ASB7 – Ankyrin repeat and SOCS box protein 7 in Homo sapiens [Q9H672]

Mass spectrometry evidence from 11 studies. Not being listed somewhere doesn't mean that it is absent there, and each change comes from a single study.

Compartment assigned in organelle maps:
- nucleosol: HCC827 cells, MCF7 cells, NCI-H322 cells
- nucleus: NCI-H1568 cells, NCI-H1975 cells, NCI-H2009 cells

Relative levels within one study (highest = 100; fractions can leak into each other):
- HCC1419 cells 100, MCF7 cells 88, HCC1143 cells 75, HCC38 cells 74, down to CAL-51 cells 49
- HPB-ALL cells 100, ALL-PO cells 82, REH cells 68, TANOUE cells 66, down to BE-13 cells 33

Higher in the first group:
- covalent PIN1 inhibitor CL41 vs DMSO [cultured human cells]: 1.6-fold (n=2)
- covalent PIN1 inhibitor CL71 vs DMSO [cultured human cells]: 1.8-fold (n=2)
- covalent PIN1 inhibitor CL74 vs DMSO [cultured human cells]: 1.5-fold (n=2)
- MLN4924 (2 µM, 24 h) vs DMSO [human HEK293T cells]: 3.8-fold (n=3)

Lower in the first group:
- doxycycline-induced SPG7 E409Q vs uninduced (DMSO) [human HEK cells with inducible His-tagged SPG7]: 1.6-fold (n=5)
- H2O2 (60 min) vs untreated [chromatin fraction of human U2OS cells]: 2.2-fold (n=4)

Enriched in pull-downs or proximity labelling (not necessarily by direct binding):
- 3xFLAG-AMBRA1 pull-down vs 3xFLAG alone, both with pevonedistat [anti-FLAG pull-downs from human BT-12 atypical teratoid rhabdoid tumor cells]: quantified only in BT12 AMBRA1 inhibitor (n=5)
- 3xFLAG-AMBRA1 pull-down vs 3xFLAG alone, both with pevonedistat [anti-FLAG pull-downs from human BT-16 atypical teratoid rhabdoid tumor cells]: 2.1-fold (n=5)
- FLAG-STREP-Elongin-C/MYC-Elongin-B pull-down vs FLAG-STREP empty vector pull-down [anti-FLAG/STREP affinity purifications from human HEK293T cells]: quantified only in Elongin-C bait (n=3)

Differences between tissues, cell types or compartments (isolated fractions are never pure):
- nucleus vs cytosol, resting cells [Homo sapiens CD4+ T cells]: 2.5-fold higher (n=3)